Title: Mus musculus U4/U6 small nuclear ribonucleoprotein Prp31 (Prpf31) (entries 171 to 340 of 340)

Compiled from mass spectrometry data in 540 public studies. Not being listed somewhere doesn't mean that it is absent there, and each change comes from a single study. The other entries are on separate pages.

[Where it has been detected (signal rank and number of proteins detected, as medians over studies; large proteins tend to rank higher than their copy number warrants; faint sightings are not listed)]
  brain endothelial cells; rank 2100 of 4900 (4 studies, 1700 to 2700)
  diaphragm; rank 2300 of 6100 (1 study)
  small intestine; rank 2300 of 6000 (2 studies, 1500 to 3100)
  cultured microglia; rank 2500 of 7000 (1 study)
  peritoneal macrophages; rank 2500 of 6800 (1 study)
  lung neutrophils; rank 1900 of 4000 (2 studies, 1300 to 2500)
  TtT/GF cells; rank 1300 of 2000 (1 study)
  jejunum; rank 2500 of 6700 (2 studies, 2000 to 2900)
  Hepa 1-6 cells; rank 2400 of 6100 (2 studies)
  sublingual gland; rank 1900 of 3900 (1 study)
  submandibular gland; rank 1900 of 3900 (1 study)
  bone marrow neutrophils; rank 1900 of 4000 (3 studies, 1900 to 2100)
  forepaw; rank 1800 of 3500 (1 study)
  AML12 cells; rank 2000 of 4100 (3 studies, 1400 to 2300)
  intestine; rank 2700 of 7600 (3 studies, 1700 to 3100)
  glomerulus; rank 2200 of 5100 (4 studies, 2100 to 4000)
  hepatocytes; rank 2300 of 5300 (4 studies, 1600 to 2900)
  alveolar type 2 cells; rank 1900 of 3700 (1 study)
  cortical GFP-negative cells; rank 2000 of 3900 (2 studies, 1900 to 2000)
  corpus callosum; rank 2100 of 4500 (1 study)
  blood myeloid cells; rank 2500 of 6000 (1 study)
  dorsal root ganglion; rank 2800 of 7900 (3 studies, 2800 to 3200)
  alveolar macrophages; rank 2000 of 4000 (1 study)
  reprogrammed hepatocytes; rank 2000 of 3800 (1 study)
  fetal liver HSPCs; rank 2000 of 3800 (1 study)
  ileum; rank 2500 of 6100 (1 study)
  glomerular endothelial cells; rank 2100 of 4000 (1 study)
  pericytes; rank 2300 of 5000 (1 study)
  gonadal white adipocytes; rank 2900 of 7600 (1 study)
  mesangial cells; rank 2000 of 3500 (1 study)
  lung; rank 2700 of 6300 (13 studies, middle half 2400 to 3100)
  striatum; rank 2800 of 7200 (4 studies, 2000 to 5300)
  kidney; rank 2600 of 5700 (19 studies, middle half 2100 to 2800)
  CGR8 cells; rank 2600 of 6000 (1 study)
  Pfa1 embryonic fibroblasts; rank 1800 of 2800 (1 study)
  aorta; rank 2400 of 4800 (1 study)
  liver; rank 2600 of 5700 (49 studies, middle half 2300 to 3000)
  proximal colon; rank 2600 of 5900 (1 study)
  back skin; rank 2100 of 3600 (1 study)
  large intestine; rank 2900 of 7300 (1 study)
  dentate gyrus granule cell layer; rank 2100 of 3700 (1 study)
  distal colon; rank 2700 of 6000 (1 study)
  E0771 cells; rank 2700 of 6000 (1 study)
  intestinal epithelial cells; rank 3000 of 7300 (1 study)
  skeletal muscle; rank 3100 of 7500 (2 studies, 3000 to 3100)
  astrocytes; rank 2900 of 6800 (2 studies, 2800 to 3100)
  brain; rank 2900 of 6600 (22 studies, middle half 2600 to 3500)
  heart left ventricle; rank 2600 of 5100 (2 studies, 2500 to 2600)
  heart; rank 2500 of 4800 (11 studies, middle half 2100 to 2600)
  lymph node fibroblastic reticular cells; rank 1900 of 2800 (1 study)
  thoracic aorta; rank 3200 of 7900 (1 study)
  subcutaneous adipose tissue; rank 3000 of 6200 (2 studies, 1900 to 4000)
  3T3-L1 adipocytes; rank 2000 of 3000 (1 study)
  visceral adipose tissue; rank 3000 of 6400 (2 studies, 2300 to 3700)
  splenic red pulp macrophages; rank 3100 of 6400 (1 study)
  lens; rank 2100 of 3200 (1 study)
  pancreatic islets; rank 3200 of 7200 (4 studies, 2800 to 3500)
  epididymal white adipose tissue; rank 2900 of 5500 (2 studies, 2500 to 3200)
  cardiomyocytes; rank 3000 of 5800 (2 studies, 2500 to 3400)
  sciatic nerve; rank 3300 of 7000 (3 studies, 2000 to 4300)
  full-grown oocytes; rank 2500 of 4200 (1 study)
  adipose tissue; rank 3200 of 6500 (1 study)
  dentate gyrus; rank 2700 of 4700 (1 study)
  peritoneal mast cells; rank 2700 of 4700 (1 study)
  small intestine epithelium; rank 2600 of 4200 (2 studies, 1900 to 3300)
  hippocampal neurons; rank 3400 of 7300 (2 studies, 3000 to 3800)
  mast cells; rank 3200 of 6600 (1 study)
  late 2-cell embryo; rank 2900 of 5200 (2 studies, 2700 to 3100)
  hippocampus; rank 3200 of 6000 (15 studies, middle half 2800 to 3700)
  brown adipose tissue; rank 3200 of 6100 (3 studies, 3000 to 3700)
  peritoneal exudate cells; rank 2800 of 4700 (1 study)
  primary hepatocytes; rank 2900 of 4900 (2 studies, 2600 to 3200)
  skin fibroblasts; rank 3000 of 5400 (1 study)
  calvarial osteoblasts; rank 2900 of 4800 (1 study)
  cerebral cortex; rank 3500 of 6900 (6 studies, 1200 to 5000)
  cortical astrocytes; rank 3500 of 6500 (1 study)
  gonadal adipose tissue; rank 3400 of 6400 (1 study)
  prefrontal cortex; rank 3400 of 6200 (3 studies, 2300 to 3500)
  MII oocytes; rank 3100 of 5200 (2 studies, 2800 to 3400)
  colon (Mus musculus with Citrobacter rodentium); rank 3000 of 4700 (1 study)
  hypothalamus; rank 3600 of 6700 (4 studies, 3400 to 4200)
  cecum; rank 2800 of 4200 (1 study)
  left atrium; rank 3200 of 5300 (2 studies, 2900 to 3500)
  late 1-cell embryo; rank 3200 of 5200 (2 studies, 3100 to 3300)
  right atrium; rank 3300 of 5500 (2 studies, 2900 to 3600)
  soleus muscle; rank 3100 of 4900 (2 studies, 2900 to 3300)
  right ventricle; rank 3100 of 4900 (2 studies, 2900 to 3400)
  subcutaneous white adipose tissue; rank 3800 of 7100 (2 studies, 3500 to 4200)
  nucleus accumbens; rank 3300 of 5400 (1 study)
  thalamus; rank 4300 of 8800 (1 study)
  kidney tubules; rank 3700 of 6600 (1 study)
  mammary xenograft tumor (Homo sapiens with Mus musculus); rank 4200 of 8100 (1 study)

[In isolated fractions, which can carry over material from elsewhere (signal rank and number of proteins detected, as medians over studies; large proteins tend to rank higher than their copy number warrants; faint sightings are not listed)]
  RAW264.7 cells, phagosomes; rank 150 of 2800 (1 study)
  C2C12 cells, nucleus; rank 240 of 5800 (1 study)
  liver, nucleus; rank 240 of 2800 (1 study)
  forebrain excitatory neurons, nucleus; rank 230 of 2100 (1 study)
  early differentiated embryonic stem cells, chromatin; rank 420 of 4200 (1 study)
  pluripotent stem cells, chromatin; rank 490 of 5600 (1 study)
  epiblast stem cells, chromatin; rank 450 of 4000 (1 study)
  bone marrow-derived dendritic cells, phagosomes; rank 380 of 2300 (1 study)
  embryonic stem cells, chromatin; rank 460 of 3400 (6 studies, 350 to 640)
  embryonic stem cells, nucleus; rank 580 of 4900 (2 studies, 460 to 710)
  brain, nucleus; rank 480 of 3100 (1 study)
  brain microvessels, microvascular fragments; rank 890 of 9100 (1 study)
  liver, pericentric heterochromatin; rank 440 of 2100 (1 study)
  embryonic stem cells, nuclear extract; rank 560 of 3200 (2 studies, 470 to 660)
  pachytene/diplotene/diakinesis spermatocytes, chromatin; rank 480 of 2000 (1 study)
  stem cells, chromatin; rank 750 of 4300 (1 study)
  bone marrow, cytoplasm; rank 1000 of 7300 (1 study)
  leptotene/zygotene spermatocytes, chromatin; rank 500 of 1700 (1 study)
  iKras PDAC cells, RNA-bound proteins (OOPS interface); rank 640 of 2600 (1 study)
  retina outer nuclear layer, outer nuclear layer; rank 790 of 3200 (1 study)
  hepatic stellate cells, membranes; rank 880 of 3900 (1 study)
  small intestinal epithelial cells, membranes; rank 1200 of 6400 (1 study)
  mesothelial cells, cytosol; rank 1000 of 4200 (1 study)
  retina, membranes; rank 1000 of 4200 (1 study)
  mesothelial cells, membranes; rank 1200 of 6000 (1 study)
  small intestinal epithelial cells, cytosol; rank 1300 of 4900 (1 study)
  MH-S cells, extracellular vesicles; rank 1300 of 4300 (1 study)
  bone marrow, membranes; rank 1900 of 8500 (1 study)
  cerebral cortex, cytosol; rank 2400 of 8200 (1 study)

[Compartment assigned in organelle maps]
  nucleus; liver, RAW264.7 cells
  nucleus, non-chromatin; E14TG2a cells

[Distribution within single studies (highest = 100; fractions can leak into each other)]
  thymus 100, spleen 98
  blastocyst 100, morula 43, 8-cell embryo 40, late 2-cell embryo 24, down to 4-cell embryo 18
  liver nucleus 100, brain nucleus 64, liver pericentric heterochromatin 49, brain pericentric heterochromatin 12
  microglia 100, BV-2 cells 57, cultured microglia 21
  bone marrow 100, small intestine 93, spleen 87, stomach 69, down to skeletal muscle 39
  dorsal root ganglion 100, paw skin 94, dorsal spinal cord 79, sciatic nerve 39

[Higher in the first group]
  8-cell embryo vs 4-cell embryo, in mouse oocytes and preimplantation embryos: 2-fold (n=3)
  day 3 vs day 0 of reprogramming, wild-type, in mouse embryonic fibroblasts and early iPSC colonies during reprogramming with Yamanaka factors: 1.6-fold (n=3)
  8 weeks high-fat diet vs 8 weeks regular chow, in epididymal visceral white adipose tissue of mice: 5-fold (n=5)
  120 h vs 0 h, in mouse embryonic stem cell-derived gastruloids: 1.6-fold (n=3)
  Rbm20 R636Q knock-in vs wild type, in NP-40 soluble fraction of left ventricles of 14-17 week old mice: 1.3-fold (n=6)
  4F mini-oocytes (day 21) vs in vivo fully grown oocytes, in oocyte-like cells (mini-oocytes) induced in culture from mouse embryonic stem cells vs fully grown oocytes collected from ovaries of mice: 1.6-fold (n=3)
  8F mini-oocytes (day 21) vs in vivo fully grown oocytes, in oocyte-like cells (mini-oocytes) induced in culture from mouse embryonic stem cells vs fully grown oocytes collected from ovaries of mice: 1.7-fold (n=3)
  24 h 2D culture of primary hepatocytes vs whole liver, in primary hepatocytes isolated from liver of adult male C57BL/6NTac mice and 2D-cultured vs liver of adult male C57BL/6NTac mice: 2.6-fold (n=8)

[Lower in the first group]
  day 4 neutrophils vs day 0 progenitors, control cells, in neutrophils differentiated from mouse Hoxb8 cells for 4 days vs mouse Hoxb8 cell-derived progenitors, before differentiation: 1.7-fold (n=3)
  high-fat diet-induced obesity vs chow-fed control, in inguinal white adipose tissue of adult male C57BL/6J mice: 2.1-fold (n=5)
  differentiated enterocyte-like state (Wnt inhibition with IWP-2) vs crypt-like state (Wnt stimulation with CHIR99021), in mini-gut organoids grown from mouse Lgr5+ intestinal stem cells in Matrigel: 1.7-fold (n=3)
  differentiated (Wnt inhibition, IWP-2) vs crypt-like (Wnt stimulation, CHIR99021), in mini-gut organoids grown in Matrigel from mouse Lgr5+ intestinal stem cells: 1.7-fold (n=3)
  4 weeks vs 1 week of age, in kidney of C57BL/6J mice: 1.5-fold (n=10)
  postnatal day 1 vs embryonic day 15.5, wild type, in whole lenses of postnatal day 1 C57BL/6J mice vs whole lenses of embryonic day 15.5 C57BL/6J mice: 1.4-fold (n=3)
  tirapazamine-resistant subline (kept in 5 µM tirapazamine) vs parental line, in mouse MH22a hepatoma cells: 1.3-fold (n=3)
  valinomycin vs vehicle, in mouse NIH-3T3 fibroblasts: 1.9-fold (n=3)
  postnatal day 5 vs day 2, in oocytes isolated from mouse ovaries: 2.3-fold (n=6)
  IFN-γ activation vs resting, in phagosomes isolated from RAW264.7 mouse macrophages: 2.4-fold (n=3)

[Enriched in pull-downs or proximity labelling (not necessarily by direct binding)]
  FLAG-C18ORF25 pull-down vs FLAG-GFP alone, basal state, in anti-FLAG pull-downs from mouse C2C12 myotubes expressing FLAG-C18ORF25 vs anti-FLAG pull-downs from mouse C2C12 myotubes expressing FLAG-GFP: 13-fold (n=4)
  EED pull-down from wild-type vs Eed knockout cells, in anti-EED pull-downs from mouse trophoblast stem cells: 2.2-fold (n=3)

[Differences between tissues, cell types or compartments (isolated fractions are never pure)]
  brain capillary fraction vs whole brain lysate, in Mus musculus: 1.6-fold higher (n=4)
  isolated brain endothelial cells vs full brain tissue, in Mus musculus: 3.2-fold higher (n=4)
  kidney vs liver, ZT4, in Mus musculus nuclear extract: 2.1-fold lower (n=3)
  kidney vs liver, ZT7, in Mus musculus nuclear extract: 1.6-fold lower (n=3)
  lung vs liver, ZT7, in Mus musculus nuclear extract: 2-fold lower (n=3)
  nucleus vs whole cell input, in mouse neural stem cells: 1.8-fold higher (n=4)
  nucleus vs cytosol, in mouse neural stem cells: 1.6-fold higher (n=4)
  outer nuclear layer vs photoreceptor segments, in control mice, in Mus musculus: 6.9-fold higher (n=6)
  TIS vs parental cell lysate, in Mus musculus T-cell blasts: 3.8-fold lower (n=3)
  exosomes vs parental cell lysate, in Mus musculus T-cell blasts: 5.1-fold lower (n=3)

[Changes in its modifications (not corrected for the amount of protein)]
  S439 phosphorylation (Q8CCF0): TrkC D240A;D242A knock-in vs wild type, in cortex of 4-6 week-old mice: 1.4-fold lower (n=4)
  S439 and/or T440 phosphorylation (Q8CCF0): JAK2 V617F vs wild-type JAK2, both untreated, in mouse Ba/F3 pro-B cells expressing JAK2: quantified only in WT untreated (n=4)
  S450 phosphorylation (Q8CCF0): EPO vs untreated, wild-type JAK2, in mouse Ba/F3 pro-B cells expressing JAK2: 1.7-fold lower (n=4)
  S450 phosphorylation (Q8CCF0): ruxolitinib and EPO vs EPO alone, wild-type JAK2, in mouse Ba/F3 pro-B cells expressing JAK2: 1.5-fold higher (n=4)
  S450 phosphorylation (Q8CCF0): etoposide (0.5 µM, 4 h) vs untreated, in mouse embryonic stem cells grown in SILAC medium: 1.9-fold higher (n=2)
  S451 phosphorylation (Q8CCF0): dexamethasone vs untreated, both insulin-stimulated, in mouse 3T3-L1 adipocytes differentiated in culture: 2.9-fold higher (n=4)
  S451 phosphorylation (Q8CCF0): dexamethasone vs untreated, both unstimulated, in mouse 3T3-L1 adipocytes differentiated in culture: 2.4-fold higher (n=4)
  T455 phosphorylation (Q8CCF0): dexamethasone vs untreated, both insulin-stimulated, in mouse 3T3-L1 adipocytes differentiated in culture: 3.4-fold higher (n=4)
  T455 phosphorylation (Q8CCF0): dexamethasone vs untreated, both unstimulated, in mouse 3T3-L1 adipocytes differentiated in culture: 2.5-fold higher (n=4)
  T455 phosphorylation (Q8CCF0): ruxolitinib and EPO vs EPO alone, wild-type JAK2, in mouse Ba/F3 pro-B cells expressing JAK2: 2-fold higher (n=4)
  T455 phosphorylation (Q8CCF0): etoposide (0.5 µM, 4 h) vs untreated, in mouse embryonic stem cells grown in SILAC medium: 2.4-fold higher (n=2)